## UGT91C1 UDP-glycosyltransferase 91C1, Arabidopsis thaliana

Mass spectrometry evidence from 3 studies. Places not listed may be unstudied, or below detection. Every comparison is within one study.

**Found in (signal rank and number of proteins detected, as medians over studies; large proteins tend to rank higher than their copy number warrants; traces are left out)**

cultured cells [no. 2600 of 5100 (2 studies, 1000 to 4300)]
seed [no. 5000 of 7800 (1 study)]

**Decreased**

Arabidopsis thaliana suspension cell cultures; phosphate vs phosphate-starved: 2.9x (n=4)
Arabidopsis thaliana suspension cell cultures; phosphite vs phosphate-starved: 1.9x (n=4)